== fliF (Flagellar M-ring protein), Burkholderia cenocepacia ==

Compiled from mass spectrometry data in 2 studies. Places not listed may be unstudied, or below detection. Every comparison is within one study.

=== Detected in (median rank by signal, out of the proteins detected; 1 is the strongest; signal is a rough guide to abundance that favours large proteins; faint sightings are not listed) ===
cultured cells — rank 1900 of 3200 (2 studies, 1700 to 2000)

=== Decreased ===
pglL deletion vs wild type — Burkholderia cenocepacia K56-2 whole cells grown in LB — quantified only in Wild type (n=5)
OGC deletion vs wild type — Burkholderia cenocepacia K56-2 whole cells grown in LB — quantified only in Wild type (n=5)
pglL and OGC double deletion vs wild type — Burkholderia cenocepacia K56-2 whole cells grown in LB — 2.2-fold (n=5)
pglL deletion vs wild type — Burkholderia cenocepacia K56-2 cells — 4.2-fold (n=4)
fliF deletion vs wild type — Burkholderia cenocepacia K56-2 cells — quantified only in Wild type (n=4)